# Cops7a (COP9 signalosome complex subunit 7a) in Mus musculus (entries 1 to 181 of 362)

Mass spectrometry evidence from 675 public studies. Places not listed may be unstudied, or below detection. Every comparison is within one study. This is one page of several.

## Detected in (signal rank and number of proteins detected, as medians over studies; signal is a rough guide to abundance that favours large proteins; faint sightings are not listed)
late 2-cell embryo [rank 310 of 5200 (2 studies, 240 to 370)]
late 1-cell embryo [rank 330 of 5200 (2 studies, 280 to 380)]
MII oocytes [rank 280 of 3800 (4 studies, 240 to 360)]
germinal vesicle oocytes [rank 290 of 3800 (2 studies, 190 to 390)]
oocytes and preimplantation embryos [rank 250 of 2600 (1 study)]
2-cell embryo [rank 230 of 1800 (2 studies, 200 to 250)]
1-cell embryo [rank 240 of 2000 (2 studies, 180 to 300)]
metaphase II oocytes [rank 220 of 1600 (1 study)]
8-cell embryo [rank 250 of 1900 (4 studies, 230 to 380)]
4-cell embryo [rank 250 of 1700 (4 studies, 240 to 380)]
full-grown oocytes [rank 360 of 3200 (2 studies, 220 to 510)]
peripheral nerve [rank 400 of 2900 (1 study)]
morula [rank 400 of 2400 (4 studies, 330 to 470)]
midbrain [rank 670 of 5100 (1 study)]
gonadal adipose tissue [rank 800 of 6400 (1 study)]
gonadal white adipocytes [rank 960 of 7600 (1 study)]
glomeruli [rank 1100 of 9700 (1 study)]
blastocyst [rank 760 of 4200 (5 studies, 570 to 1500)]
lens fiber cells [rank 570 of 2300 (1 study)]
mini-oocytes [rank 940 of 6000 (1 study)]
oocytes [rank 590 of 2000 (7 studies, 230 to 1300)]
EpH4 cells [rank 560 of 1800 (1 study)]
LM3 cells [rank 1000 of 5800 (1 study)]
primary neurons [rank 1300 of 9200 (1 study)]
embryo [rank 1000 of 5400 (2 studies, 320 to 1800)]
MEF cells [rank 1000 of 5100 (1 study)]
orthotopic ovarian tumor [rank 450 of 930 (1 study)]
large intestine [rank 1300 of 7300 (1 study)]
triceps brachii muscle [rank 690 of 2000 (1 study)]
round spermatids [rank 1200 of 6100 (2 studies, 790 to 1600)]
tenocytes [rank 1200 of 6200 (1 study)]
rectus femoris muscle [rank 840 of 2700 (1 study)]
adipose tissue [rank 1300 of 6500 (1 study)]
olfactory bulb [rank 1100 of 4800 (2 studies, 1000 to 1300)]
iKras PDAC cells [rank 1200 of 5100 (1 study)]
bEnd.3 cells [rank 1200 of 5300 (2 studies, 1100 to 1300)]
forebrain excitatory neurons [rank 1200 of 4700 (1 study)]
pancreas [rank 1500 of 7000 (3 studies, 1400 to 1600)]
Hepa 1-6 cells [rank 1400 of 6100 (2 studies, 1100 to 1700)]
E0771 cells [rank 1400 of 6000 (1 study)]
blood plasma [rank 880 of 2400 (1 study)]
hypothalamus [rank 1100 of 3900 (9 studies, middle half 1000 to 1300)]
neural progenitor cells [rank 1200 of 4600 (2 studies, 1200 to 1300)]
Pfa1 embryonic fibroblasts [rank 790 of 1900 (1 study)]
left atrium [rank 1300 of 5300 (2 studies, 1100 to 1500)]
striatum [rank 1400 of 5400 (8 studies, middle half 1000 to 1600)]
MPC3 cells [rank 940 of 2500 (1 study)]
small cell lung cancer cells [rank 1400 of 5700 (1 study)]
medial prefrontal cortex [rank 930 of 2400 (1 study)]
dentate gyrus [rank 1200 of 3800 (2 studies, 900 to 1400)]
right ventricle [rank 1300 of 4800 (4 studies, 950 to 1800)]
ventral mesencephalon [rank 730 of 1500 (1 study)]
brain [rank 1400 of 5100 (41 studies, middle half 1100 to 2000)]
head [rank 1500 of 5800 (1 study)]
NCU10K cells [rank 1200 of 3600 (1 study)]
cortical cultures [rank 1300 of 4200 (1 study)]
BV-2 cells [rank 1500 of 6200 (3 studies, 1500 to 1900)]
soleus muscle [rank 1400 of 4800 (5 studies, 940 to 1600)]
testis [rank 1400 of 5200 (9 studies, middle half 1100 to 1500)]
retinal progenitor cells [rank 1400 of 4700 (1 study)]
cortex [rank 1300 of 4200 (3 studies, 1100 to 1600)]
calvarial osteoblasts [rank 1400 of 4800 (1 study)]
spermatogonia [rank 1500 of 5900 (2 studies, 1500 to 1600)]
hippocampal CA pyramidal cell layer [rank 1200 of 3800 (1 study)]
cerebellum [rank 1500 of 5500 (9 studies, middle half 1300 to 1700)]
skeletal muscle fibers [rank 870 of 1800 (1 study)]
cardiac outflow tract [rank 1600 of 6200 (1 study)]
cortical cultures (Mus musculus with Human alphaherpesvirus 1) [rank 1300 of 4100 (1 study)]
frontal cortex [rank 1300 of 4200 (3 studies, 960 to 1400)]
right atrium [rank 1500 of 5500 (2 studies)]
sciatic nerve [rank 1500 of 5500 (6 studies, 650 to 2300)]
gastrocnemius muscle [rank 1200 of 3400 (5 studies, 1000 to 1400)]
B16 cells [rank 1600 of 5600 (1 study)]
C2C12 cells [rank 1600 of 6100 (2 studies, 1500 to 1800)]
hippocampus [rank 1400 of 4300 (42 studies, middle half 1100 to 1800)]
immortalized bone marrow-derived macrophages [rank 1500 of 5100 (3 studies, 1500 to 3000)]
cerebral cortex [rank 1500 of 5000 (13 studies, middle half 1400 to 2200)]
medial forebrain bundle [rank 810 of 1500 (1 study)]
pluripotent stem cells [rank 1800 of 7000 (1 study)]
retina [rank 1400 of 4500 (11 studies, middle half 1200 to 1600)]
pancreatic islets [rank 1600 of 5900 (5 studies, 1100 to 1800)]
forepaw [rank 1300 of 3500 (1 study)]
dentate gyrus granule cell layer [rank 1300 of 3700 (1 study)]
corpus callosum [rank 1600 of 5100 (2 studies, 1500 to 1600)]
heart left ventricle [rank 1500 of 4600 (4 studies, 1200 to 2000)]
immortalized macrophages [rank 1500 of 4900 (1 study)]
kidney medullary cells [rank 1400 of 4200 (1 study)]
spermatocytes [rank 1900 of 7000 (1 study)]
ovary [rank 1900 of 6900 (2 studies, 1200 to 2500)]
RAW264.7 cells (Mus musculus with Streptococcus suis) [rank 1200 of 2800 (1 study)]
KPK cells [rank 1400 of 3700 (1 study)]
CLU177 cells [rank 1400 of 4100 (1 study)]
peritoneal macrophages [rank 1900 of 6800 (1 study)]
C2C12 myoblasts [rank 930 of 1700 (1 study)]
skeletal muscle [rank 1300 of 3200 (14 studies, middle half 1200 to 1400)]
CT26 cells [rank 1000 of 2100 (1 study)]
cultured hippocampal neurons [rank 1500 of 4400 (1 study)]
pancreatic cancer cells [rank 1900 of 7100 (1 study)]
AML12 cells [rank 1500 of 4100 (3 studies, 1100 to 2000)]
nucleus accumbens [rank 900 of 1500 (3 studies, 890 to 1300)]
splenic red pulp macrophages [rank 1800 of 6400 (1 study)]
somites [rank 2000 of 7500 (1 study)]
pericytes [rank 1600 of 5000 (1 study)]
cone photoreceptors [rank 770 of 1100 (1 study)]
posterior presomitic mesoderm [rank 2000 of 7400 (1 study)]
thalamus [rank 1700 of 5200 (2 studies, 910 to 2400)]
nucleus pulposus [rank 1500 of 4300 (1 study)]
pancreatic epithelial cells [rank 1700 of 5400 (1 study)]
cardiomyocytes [rank 1500 of 3900 (2 studies, 1200 to 1700)]
left ventricle [rank 1600 of 4800 (5 studies, 1200 to 1700)]
small intestine [rank 1800 of 6000 (2 studies, 1500 to 2200)]
NIH-3T3 cells [rank 1600 of 4600 (8 studies, middle half 1500 to 1700)]
GT1-7 cells [rank 1400 of 3700 (1 study)]
spinal cord stem cell cultures [rank 1600 of 4900 (1 study)]
microglia [rank 1800 of 6000 (9 studies, middle half 1700 to 2000)]
neural retina [rank 1900 of 6200 (2 studies, 1800 to 1900)]
TtT/GF cells [rank 1000 of 2000 (1 study)]
mammary xenograft tumor (Homo sapiens with Mus musculus) [rank 2100 of 8100 (1 study)]
fibroblasts [rank 1900 of 6400 (2 studies, 1400 to 2400)]
lung adenocarcinoma cells [rank 1800 of 5500 (1 study)]
BMA3.1A7 cells [rank 1800 of 5500 (1 study)]
spinal cord [rank 1400 of 3300 (5 studies, 990 to 2100)]
hippocampal neurons [rank 2000 of 7300 (2 studies, 1600 to 2400)]
prefrontal cortex [rank 1800 of 5600 (4 studies, 1600 to 2200)]
activated T cells [rank 1100 of 2300 (1 study)]
muscle-tendon junction [rank 1400 of 3400 (1 study)]
brainstem [rank 1700 of 5000 (2 studies, 1500 to 1900)]
blood progenitor cells [rank 2200 of 8300 (1 study)]
Pfa1 cells [rank 1500 of 4100 (1 study)]
3T3-L1 adipocytes [rank 1300 of 3000 (1 study)]
anterior presomitic mesoderm [rank 2100 of 7500 (1 study)]
embryonic stem cells [rank 1700 of 4900 (26 studies, middle half 1400 to 2100)]
back skin [rank 1500 of 3600 (1 study)]
caudate putamen [rank 930 of 1500 (1 study)]
lens [rank 1400 of 3100 (2 studies, 1100 to 1700)]
mammary tumor cells [rank 1300 of 2800 (2 studies, 960 to 1600)]
forebrain [rank 1700 of 4700 (2 studies, 990 to 2400)]
lymph node T cells [rank 2100 of 7000 (1 study)]
ventral tegmental area [rank 1400 of 3200 (1 study)]
CD8+ T cells [rank 2000 of 6700 (12 studies, middle half 1800 to 2500)]
cultured microglia [rank 2100 of 7000 (1 study)]
C2C12 myotubes [rank 1500 of 3700 (4 studies, 520 to 2300)]
pancreatic cancer organoids [rank 1800 of 5100 (1 study)]
embryonic fibroblasts [rank 1800 of 5000 (25 studies, middle half 1300 to 2300)]
pre-B cells [rank 1400 of 3100 (1 study)]
brown adipose tissue [rank 1700 of 4600 (9 studies, middle half 1500 to 2100)]
thymus [rank 2200 of 7800 (3 studies, 1900 to 3800)]
Neuro-2a cells [rank 1900 of 5200 (4 studies, 910 to 2200)]
epididymal white adipose tissue [rank 1900 of 5500 (4 studies, 1800 to 2600)]
tibialis anterior muscle [rank 1300 of 2400 (2 studies)]
brain endothelial cells [rank 1800 of 4900 (4 studies, 1700 to 2100)]
subcutaneous adipose tissue [rank 2000 of 6200 (2 studies, 1900 to 2200)]
liver endothelial cells [rank 1700 of 4100 (1 study)]
bone marrow-derived macrophages (Mus musculus with Mycobacterium avium) [rank 1200 of 2100 (1 study)]
bone marrow-derived macrophages [rank 2000 of 5600 (10 studies, middle half 1700 to 2500)]
prostate [rank 1500 of 3100 (2 studies, 1400 to 1500)]
bone marrow [rank 2300 of 7600 (2 studies, 1300 to 3300)]
liver sinusoidal endothelial cells [rank 2100 of 6500 (1 study)]
stomach [rank 2300 of 7700 (3 studies, 1100 to 2300)]
granulosa cells [rank 1500 of 3200 (1 study)]
muscle [rank 1600 of 3500 (3 studies, 580 to 1600)]
distal colon [rank 2000 of 6000 (1 study)]
LLC cells [rank 2000 of 5500 (1 study)]
neural stem cells [rank 1700 of 4000 (3 studies, 1000 to 2200)]
T-cell blasts [rank 1700 of 4100 (1 study)]
glomerulus [rank 1800 of 4200 (5 studies, 1200 to 3800)]
visceral adipose tissue [rank 2200 of 6300 (2 studies, 1900 to 2400)]
subcutaneous white adipose tissue [rank 2100 of 6100 (3 studies, 930 to 2700)]
tail tendon [rank 1300 of 2300 (1 study)]
spleen [rank 2300 of 7000 (10 studies, middle half 2100 to 2800)]
RAW264.7 cells [rank 2000 of 5300 (3 studies, 1800 to 2400)]
neuroblastoma tumor [rank 2500 of 8200 (2 studies, 2100 to 3000)]
diaphragm [rank 2200 of 6100 (1 study)]
heart infarct border zone [rank 1500 of 2900 (1 study)]
kidney [rank 2100 of 5700 (21 studies, middle half 1900 to 2300)]
peritoneal mast cells [rank 1900 of 4700 (1 study)]
ML-1 cells [rank 2300 of 7000 (1 study)]
hematopoietic progenitor cells [rank 2300 of 6600 (1 study)]
heart [rank 1800 of 3900 (29 studies, middle half 1300 to 2000)]
liver [rank 2000 of 5200 (71 studies, middle half 1700 to 2300)]
neocortex [rank 2000 of 5100 (1 study)]